Title: Proteome of axons from human iPSC-derived i3Neurons grown in Boyden chambers (rows 1–261 of 2619)

Human induced pluripotent stem cells were turned into cortical-like neurons (i3Neurons) by doxycycline-induced expression of a neurogenic transcription factor, then grown on porous membranes so that axons passed through to the underside and could be collected apart from the cell bodies. This is the axonal fraction after a 4-hour exposure of the axons to the DMSO vehicle, the control for vincristine, a microtubule-destabilizing chemotherapy drug.

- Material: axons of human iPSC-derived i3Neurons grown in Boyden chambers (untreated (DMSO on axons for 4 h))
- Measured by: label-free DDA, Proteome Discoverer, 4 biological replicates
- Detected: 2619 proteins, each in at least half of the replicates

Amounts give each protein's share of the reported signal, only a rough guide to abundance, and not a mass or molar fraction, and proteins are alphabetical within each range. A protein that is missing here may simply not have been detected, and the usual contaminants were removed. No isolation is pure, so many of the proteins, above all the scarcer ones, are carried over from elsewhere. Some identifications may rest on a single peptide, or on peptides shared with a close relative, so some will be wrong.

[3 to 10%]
Symbol,Name
CLTC,Clathrin heavy chain 1
INA,Alpha-internexin

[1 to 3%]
Gene name,Protein,Usual location
CRMP1,Dihydropyrimidinase-related protein 1,cytoplasm and cytoskeleton
DPYSL2,Dihydropyrimidinase-related protein 2,cytoplasm and cytosol
DPYSL3,Dihydropyrimidinase-related protein 3,cytoplasm and cell projection
DYNC1H1,Cytoplasmic dynein 1 heavy chain 1,cytoplasm and cytoskeleton
GAPDH,Glyceraldehyde-3-phosphate dehydrogenase,cytoplasm and cytosol
HSPA8,Heat shock cognate 71 kDa protein,cytoplasm and melanosome
MAP1B,Microtubule-associated protein 1B,cytoplasm and cytoskeleton
PKM,Pyruvate kinase PKM,cytoplasm and nucleus
SPTAN1,"Spectrin alpha chain, non-erythrocytic 1",cytoplasm and cytoskeleton
TUBB,Tubulin beta chain,cytoplasm and cytoskeleton
TUBB3,Tubulin beta-3 chain,cytoplasm and cytoskeleton

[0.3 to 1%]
Symbol,Protein,Usual location
ACLY,ATP-citrate synthase,cytoplasm and cytosol
ALDOA,Fructose-bisphosphate aldolase A,cytoplasm and myofibril
ANXA6,Annexin A6,cytoplasm and melanosome
ATP1A3,Sodium/potassium-transporting ATPase subunit alpha-3,cell membrane
ATP5F1A,"ATP synthase F(1) complex subunit alpha, mitochondrial",mitochondrion and cell membrane
ATP5F1B,"ATP synthase F(1) complex subunit beta, mitochondrial",mitochondrion
ATP6V1A,V-type proton ATPase catalytic subunit A,cytoplasm and cytosol
CALM3,Calmodulin-3,cytoplasm and cytoskeleton
CAND1,Cullin-associated NEDD8-dissociated protein 1,cytoplasm and nucleus
CKB,Creatine kinase B-type,cytoplasm and cytosol
CNTN1,Contactin-1,cell membrane
DBN1,Drebrin,cytoplasm and cell projection
DPYSL4,Dihydropyrimidinase-related protein 4,cytoplasm
DPYSL5,Dihydropyrimidinase-related protein 5,cytoplasm
EDIL3,EGF-like repeat and discoidin I-like domain-containing protein 3,secreted
EEF1A1,Elongation factor 1-alpha 1,cytoplasm and nucleus
EEF2,Elongation factor 2,cytoplasm and nucleus
ENO1,Alpha-enolase,cytoplasm and cell membrane
FASN,Fatty acid synthase,cytoplasm and melanosome
FSCN1,Fascin,cytoplasm and cytosol
GDI1,Rab GDP dissociation inhibitor alpha,cytoplasm and Golgi
GPI,Glucose-6-phosphate isomerase,cytoplasm and secreted
HK1,Hexokinase-1,mitochondrion and cytoplasm
HSP90AA1,Heat shock protein HSP 90-alpha,nucleus and cytoplasm
HSP90AB1,Heat shock protein HSP 90-beta,cytoplasm and melanosome
HSPA1B,Heat shock 70 kDa protein 1B,cytoplasm and cytoskeleton
HSPD1,"60 kDa heat shock protein, mitochondrial",mitochondrion
IDH1,Isocitrate dehydrogenase [NADP] cytoplasmic,cytoplasm and cytosol
L1CAM,Neural cell adhesion molecule L1,cell membrane and cell projection
LDHB,L-lactate dehydrogenase B chain,cytoplasm and mitochondrion
MYH10,Myosin-10,cell projection and lamellipodium
NCAM1,Neural cell adhesion molecule 1,cell membrane and secreted
NEFL,Neurofilament light polypeptide,cell projection and axon
NEFM,Neurofilament medium polypeptide,cytoplasm and cytoskeleton
NPEPPS,Puromycin-sensitive aminopeptidase,cytoplasm and cytosol
PGK1,Phosphoglycerate kinase 1,cytoplasm and cytosol
PPIA,Peptidyl-prolyl cis-trans isomerase A,cytoplasm and secreted
PPP2R1A,Serine/threonine-protein phosphatase 2A 65 kDa regulatory subunit A alpha isoform,cytoplasm and nucleus
PRDX1,Peroxiredoxin-1,cytoplasm and melanosome
RTN4,Reticulon-4,endoplasmic reticulum and cell membrane
SNCG,Gamma-synuclein,cytoplasm and perinuclear region
SPTBN1,"Spectrin beta chain, non-erythrocytic 1",cytoplasm and cytoskeleton
STXBP1,Syntaxin-binding protein 1,cytoplasm and cytosol
TUBA1A,Tubulin alpha-1A chain,cytoplasm and cytoskeleton
TUBA4A,Tubulin alpha-4A chain,cytoplasm and cytoskeleton
TUBB2B,Tubulin beta-2B chain,cytoplasm and cytoskeleton
UBA1,Ubiquitin-like modifier-activating enzyme 1,cytoplasm and mitochondrion
UCHL1,Ubiquitin carboxyl-terminal hydrolase isozyme L1,cytoplasm and endoplasmic reticulum
VCP,Transitional endoplasmic reticulum ATPase,cytoplasm and cytosol
YWHAE,14-3-3 protein epsilon,nucleus and cytoplasm
YWHAG,14-3-3 protein gamma,cytoplasm and cytosol
YWHAZ,14-3-3 protein zeta/delta,cytoplasm and melanosome

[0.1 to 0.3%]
Gene,Protein,Usual location
ACAT2,"Acetyl-CoA acetyltransferase, cytosolic",cytoplasm and cytosol
ACO2,"Aconitate hydratase, mitochondrial",mitochondrion
ACOT7,Cytosolic acyl coenzyme A thioester hydrolase,cytoplasm and cytosol
ACTN4,Alpha-actinin-4,nucleus and cytoplasm
ADD1,Alpha-adducin,cytoplasm and cytoskeleton
ANK2,Ankyrin-2,cytoplasm and cytoskeleton
ANXA5,Annexin A5,
AP2B1,AP-2 complex subunit beta,cell membrane and membrane
AP2M1,AP-2 complex subunit mu,cell membrane and membrane
ATP1B1,Sodium/potassium-transporting ATPase subunit beta-1,cell membrane and apical cell membrane
ATP6V1B2,"V-type proton ATPase subunit B, brain isoform",apical cell membrane and melanosome
CANX,Calnexin,endoplasmic reticulum and mitochondrion
CAP1,Adenylyl cyclase-associated protein 1,cell membrane
CCT2,T-complex protein 1 subunit beta,cytoplasm
CCT3,T-complex protein 1 subunit gamma,cytoplasm
CCT4,T-complex protein 1 subunit delta,cytoplasm and melanosome
CCT5,T-complex protein 1 subunit epsilon,cytoplasm and cytoskeleton
CCT6A,T-complex protein 1 subunit zeta,cytoplasm
CCT7,T-complex protein 1 subunit eta,cytoplasm
CCT8,T-complex protein 1 subunit theta,cytoplasm and cytoskeleton
CFL1,Cofilin-1,nucleus and cytoplasm
CNDP2,Cytosolic non-specific dipeptidase,cytoplasm
CPE,Carboxypeptidase E,cytoplasmic vesicle and secretory vesicle
CS,"Citrate synthase, mitochondrial",mitochondrion
CTNNA2,Catenin alpha-2,cell membrane and cytoplasm
DCLK1,Serine/threonine-protein kinase DCLK1,
DCTN1,Dynactin subunit 1,cytoplasm and cytoskeleton
DCX,Neuronal migration protein doublecortin,cytoplasm and cell projection
DDB1,DNA damage-binding protein 1,cytoplasm and nucleus
DNM1L,Dynamin-1-like protein,cytoplasm and cytosol
EEF1A2,Elongation factor 1-alpha 2,endoplasmic reticulum
ENO2,Gamma-enolase,cytoplasm and cell membrane
EPB41L3,Band 4.1-like protein 3,cytoplasm and cytoskeleton
FLNA,Filamin-A,cytoplasm and cell cortex
FLNB,Filamin-B,cytoplasm and cell cortex
GANAB,Neutral alpha-glucosidase AB,endoplasmic reticulum and Golgi
GAP43,Neuromodulin,cell membrane and cell projection
GARS1,Glycine--tRNA ligase,cytoplasm and cell projection
GDI2,Rab GDP dissociation inhibitor beta,cytoplasm and membrane
GLUD1,"Glutamate dehydrogenase 1, mitochondrial",mitochondrion and endoplasmic reticulum
GNAO1,Guanine nucleotide-binding protein G(o) subunit alpha,cell membrane and membrane
GOT2,"Aspartate aminotransferase, mitochondrial",mitochondrion and cell membrane
GSTP1,Glutathione S-transferase P,cytoplasm and mitochondrion
HMGCS1,"Hydroxymethylglutaryl-CoA synthase, cytoplasmic",cytoplasm
HSP90B1,Endoplasmin,endoplasmic reticulum and sarcoplasmic reticulum lumen
HSPA12A,Heat shock 70 kDa protein 12A,cytoplasm and nucleus
HSPA4,Heat shock 70 kDa protein 4,cytoplasm
HSPA5,Endoplasmic reticulum chaperone BiP,endoplasmic reticulum and melanosome
HSPA9,"Stress-70 protein, mitochondrial",mitochondrion and nucleus
HYOU1,Hypoxia up-regulated protein 1,endoplasmic reticulum
IDH2,"Isocitrate dehydrogenase [NADP], mitochondrial",mitochondrion
KIF5C,Kinesin heavy chain isoform 5C,cytoplasm and cytoskeleton
KLC1,Kinesin light chain 1,cell projection and growth cone
KPNB1,Importin subunit beta-1,cytoplasm and nucleus
KRT18,"Keratin, type I cytoskeletal 18",nucleus and cytoplasm
KRT8,"Keratin, type II cytoskeletal 8",cytoplasm and nucleus
LRPPRC,"Leucine-rich PPR motif-containing protein, mitochondrial",mitochondrion and nucleus
MAP4,Microtubule-associated protein 4,cytoplasm and cytoskeleton
MAPT,Microtubule-associated protein tau,cytoplasm and cytosol
MARCKS,Myristoylated alanine-rich C-kinase substrate,cell membrane and cytoplasm
MDH1,"Malate dehydrogenase, cytoplasmic",cytoplasm and cytosol
MDH2,"Malate dehydrogenase, mitochondrial",mitochondrion
MYH9,Myosin-9,cytoplasm and cytoskeleton
MYO5A,Unconventional myosin-Va,
NSF,Vesicle-fusing ATPase,cytoplasm
PAFAH1B1,Platelet-activating factor acetylhydrolase IB subunit beta,cytoplasm and cytoskeleton
PDIA3,Protein disulfide-isomerase A3,endoplasmic reticulum and melanosome
PFKM,"ATP-dependent 6-phosphofructokinase, muscle type",cytoplasm
PFN1,Profilin-1,cytoplasm and cytoskeleton
PGAM1,Phosphoglycerate mutase 1,
PGD,"6-phosphogluconate dehydrogenase, decarboxylating",cytoplasm
PGM2L1,"Glucose 1,6-bisphosphate synthase",cytoplasm and cytosol
PHB1,Prohibitin 1,mitochondrion and nucleus
PHB2,Prohibitin-2,mitochondrion and cytoplasm
PI4KA,Phosphatidylinositol 4-kinase alpha,cytoplasm and cell membrane
PRDX2,Peroxiredoxin-2,cytoplasm
PSMD2,26S proteasome non-ATPase regulatory subunit 2,
PYGB,"Glycogen phosphorylase, brain form",
RBP1,Retinol-binding protein 1,cytoplasm and lipid droplet
RTN1,Reticulon-1,endoplasmic reticulum and Golgi
RUFY3,Protein RUFY3,cytoplasm and endomembrane system
SARS1,"Serine--tRNA ligase, cytoplasmic",cytoplasm and nucleus
SEPTIN3,Neuronal-specific septin-3,cytoplasm and cytoskeleton
SLC25A3,Solute carrier family 25 member 3,mitochondrion
SPTBN2,"Spectrin beta chain, non-erythrocytic 2",cytoplasm and cytoskeleton
STIP1,Stress-induced-phosphoprotein 1,cytoplasm and nucleus
STMN1,Stathmin,cytoplasm and cytoskeleton
SV2A,Synaptic vesicle glycoprotein 2A,presynapse and cytoplasmic vesicle
TAGLN3,Transgelin-3,
TCP1,T-complex protein 1 subunit alpha,cytoplasm and cytosol
TKT,Transketolase,
TPI1,Triosephosphate isomerase,cytoplasm
TUBB2A,Tubulin beta-2A chain,cytoplasm and cytoskeleton
TUFM,"Elongation factor Tu, mitochondrial",mitochondrion
UBA52,Ubiquitin-ribosomal protein eL40 fusion protein,cytoplasm and nucleus
USP5,Ubiquitin carboxyl-terminal hydrolase 5,cytoplasm and stress granule
VAT1,Synaptic vesicle membrane protein VAT-1 homolog,cytoplasm and mitochondrion
VAT1L,Synaptic vesicle membrane protein VAT-1 homolog-like,
VDAC1,Non-selective voltage-gated ion channel VDAC1,mitochondrion and cell membrane
VDAC2,Non-selective voltage-gated ion channel VDAC2,mitochondrion and membrane
VDAC3,Non-selective voltage-gated ion channel VDAC3,mitochondrion and membrane
VPS35,Vacuolar protein sorting-associated protein 35,cytoplasm and membrane
WDR1,WD repeat-containing protein 1,cytoplasm and cytoskeleton
YWHAB,14-3-3 protein beta/alpha,cytoplasm and melanosome
YWHAH,14-3-3 protein eta,
YWHAQ,14-3-3 protein theta,cytoplasm

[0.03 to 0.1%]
Gene name,Protein name,Usual location
AARS1,"Alanine--tRNA ligase, cytoplasmic",cytoplasm and nucleus
ACADM,"Medium-chain specific acyl-CoA dehydrogenase, mitochondrial",mitochondrion
ACTR3,Actin-related protein 3,cytoplasm and cytoskeleton
ADD2,Beta-adducin,cytoplasm and cytoskeleton
AHCY,Adenosylhomocysteinase,cytoplasm and melanosome
AIFM1,"Apoptosis-inducing factor 1, mitochondrial",mitochondrion and cytoplasm
AKAP12,A-kinase anchor protein 12,cytoplasm and cell cortex
AKR1B1,Aldo-keto reductase family 1 member B1,cytoplasm
AP2A1,AP-2 complex subunit alpha-1,cell membrane and membrane
AP2A2,AP-2 complex subunit alpha-2,cell membrane and membrane
ARPC2,Actin-related protein 2/3 complex subunit 2,cytoplasm and cytoskeleton
ATIC,Bifunctional purine biosynthesis protein ATIC,cytoplasm and cytosol
ATP1A1,Sodium/potassium-transporting ATPase subunit alpha-1,cell membrane and basolateral cell membrane
ATP5F1C,"ATP synthase F(1) complex subunit gamma, mitochondrial",mitochondrion
ATP5PO,"ATP synthase peripheral stalk subunit OSCP, mitochondrial",mitochondrion
ATP6V0A1,V-type proton ATPase 116 kDa subunit a 1,cytoplasmic vesicle and clathrin-coated vesicle membrane
BASP1,Brain acid soluble protein 1,cell membrane and cell projection
BLMH,Bleomycin hydrolase,cytoplasm and cytoplasmic granule
CACNA2D1,Voltage-dependent calcium channel subunit alpha-2/delta-1,membrane and cell membrane
CALR,Calreticulin,endoplasmic reticulum and cytoplasm
CASK,Peripheral plasma membrane protein CASK,nucleus and cytoplasm
CKAP5,Cytoskeleton-associated protein 5,cytoplasm and cytoskeleton
CORO1C,Coronin-1C,cell membrane and cell projection
CXADR,Coxsackievirus and adenovirus receptor,cell membrane and basolateral cell membrane
DDAH2,Putative hydrolase DDAH2,cytoplasm and mitochondrion
DLD,"Dihydrolipoyl dehydrogenase, mitochondrial",mitochondrion and nucleus
DPP3,Dipeptidyl peptidase 3,cytoplasm and cytosol
DYNC1I2,Cytoplasmic dynein 1 intermediate chain 2,cytoplasm and cytoskeleton
DYNC1LI1,Cytoplasmic dynein 1 light intermediate chain 1,cytoplasm and chromosome
EEF1G,Elongation factor 1-gamma,
FDFT1,Squalene synthase,endoplasmic reticulum
FH,"Fumarate hydratase, mitochondrial",mitochondrion and cytoplasm
FLNC,Filamin-C,cytoplasm and membrane
GNAI1,Guanine nucleotide-binding protein G(i) subunit alpha-1,nucleus and cytoplasm
GNB1,Guanine nucleotide-binding protein G(I)/G(S)/G(T) subunit beta-1,
GOT1,"Aspartate aminotransferase, cytoplasmic",cytoplasm
HADHA,"Trifunctional enzyme subunit alpha, mitochondrial",mitochondrion
HSPH1,Heat shock protein 105 kDa,cytoplasm
HUWE1,E3 ubiquitin-protein ligase HUWE1,cytoplasm and nucleus
IMMT,MICOS complex subunit MIC60,mitochondrion
IRGQ,Immunity-related GTPase family Q protein,lysosome and cytoplasmic vesicle
JUP,Junction plakoglobin,cell junction and adherens junction
KIF1A,Kinesin-like protein KIF1A,cytoplasm and cytoskeleton
KIF21A,Kinesin-like protein KIF21A,cytoplasm and cytoskeleton
LDHA,L-lactate dehydrogenase A chain,cytoplasm
LSAMP,Limbic system-associated membrane protein,cell membrane
MANF,Mesencephalic astrocyte-derived neurotrophic factor,secreted and endoplasmic reticulum
MAP1LC3B,Microtubule-associated protein 1 light chain 3 beta,cytoplasmic vesicle and autophagosome membrane
MAP2,Microtubule-associated protein 2,cytoplasm and cytoskeleton
MAPRE1,Microtubule-associated protein RP/EB family member 1,cytoplasm and cytoskeleton
MTCH2,Mitochondrial carrier homolog 2,mitochondrion
MYO1B,Unconventional myosin-Ib,
NCKAP1,Nck-associated protein 1,cell membrane and cell projection
NDRG4,Protein NDRG4,cytoplasm and cytosol
NDUFS1,"NADH-ubiquinone oxidoreductase 75 kDa subunit, mitochondrial",mitochondrion
NEO1,Neogenin,cell membrane
NIPSNAP1,Protein NipSnap homolog 1,mitochondrion
NNT,"NAD(P) transhydrogenase, mitochondrial",mitochondrion
OPA1,"Dynamin-like GTPase OPA1, mitochondrial",mitochondrion
PAFAH1B3,Platelet-activating factor acetylhydrolase IB subunit alpha1,cytoplasm
PEBP1,Phosphatidylethanolamine-binding protein 1,cytoplasm
PFN2,Profilin-2,cytoplasm and cytoskeleton
PLEC,Plectin,cytoplasm and cytoskeleton
PRDX5,"Peroxiredoxin-5, mitochondrial",mitochondrion and cytoplasm
PREP,Prolyl endopeptidase,cytoplasm
PSMD1,26S proteasome non-ATPase regulatory subunit 1,
RAB11B,Ras-related protein Rab-11B,recycling endosome membrane and cytoplasmic vesicle
RAB14,Ras-related protein Rab-14,recycling endosome and early endosome membrane
RAB7A,Ras-related protein Rab-7a,cytoplasmic vesicle and phagosome membrane
RAN,GTP-binding nuclear protein Ran,nucleus and cytoplasm
RAP1GDS1,Rap1 GTPase-GDP dissociation stimulator 1,cytoplasm and cytosol
RDX,Radixin,cell membrane and cytoplasm
RTN3,Reticulon-3,endoplasmic reticulum and Golgi
RUVBL1,RuvB-like 1,nucleus and nucleoplasm
RUVBL2,RuvB-like 2,nucleus and nucleoplasm
SCRN1,Secernin-1,cytoplasm
SEPTIN2,Septin-2,cytoplasm and cytoskeleton
SEPTIN7,Septin-7,cytoplasm and chromosome
SEPTIN9,Septin-9,cytoplasm and cytoskeleton
SERPINB9,Serpin B9,cytoplasm
SYT1,Synaptotagmin-1,cytoplasmic vesicle and secretory vesicle membrane
SYT9,Synaptotagmin-9,cytoplasmic vesicle and secretory vesicle
TARS1,"Threonine--tRNA ligase 1, cytoplasmic",cytoplasm
TOMM70,Mitochondrial import receptor subunit TOM70,mitochondrion
TUBAL3,Tubulin alpha chain-like 3,cytoplasm and cytoskeleton
TUBB4A,Tubulin beta-4A chain,cytoplasm and cytoskeleton
TXN,Thioredoxin,nucleus and cytoplasm
UGGT1,UDP-glucose:glycoprotein glucosyltransferase 1,endoplasmic reticulum
UQCRC1,"Cytochrome b-c1 complex subunit 1, mitochondrial",mitochondrion
VCL,Vinculin,cell membrane and cell junction

The most abundant proteins are those of the axonal cytoskeleton and growth machinery: alpha-internexin, neurofilaments, MAP1B, beta-III tubulin, dynein heavy chain and the collapsin response mediator proteins (DPYSL2, DPYSL3, CRMP1, DPYSL5). Adhesion molecules NCAM1 and L1CAM and the neuronal sodium pump subunit ATP1A3 are also high, while glycolytic enzymes and mitochondrial ATP synthase point to local energy production in axons.